# Small molecules identified in serum from mice in an LCMV infection study

Blood serum was collected from mice in a study of lymphocytic choriomeningitis virus (LCMV), a natural mouse pathogen widely used to study antiviral T-cell responses and chronic viral infection. Metabolites were extracted without a phospholipid-removal step and analysed by reversed-phase liquid chromatography with tandem mass spectrometry in positive ion mode. Compounds were named by matching fragment spectra to reference libraries, and samples from infected and uninfected animals are considered together.

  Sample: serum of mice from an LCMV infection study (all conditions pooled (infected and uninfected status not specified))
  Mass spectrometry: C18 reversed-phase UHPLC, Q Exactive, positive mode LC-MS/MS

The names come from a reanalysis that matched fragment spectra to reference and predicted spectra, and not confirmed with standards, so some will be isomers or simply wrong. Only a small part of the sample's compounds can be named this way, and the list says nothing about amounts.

Glycerophosphocholine; Indolelactic acid; Kynurenine; Methionine; N-Formylkynurenine; Pantothenic acid; Phenylacetylglycine.

Two steps of tryptophan breakdown along the kynurenine pathway, N-formylkynurenine and kynurenine, are among the identifications; the first step of this pathway is catalysed by enzymes such as IDO1 that interferons induce. Indolelactic acid and phenylacetylglycine are products of gut bacterial metabolism, the latter being the main glycine conjugate of phenylacetate in rodents. Because infected and uninfected animals are pooled, this list says nothing about which compounds change with infection.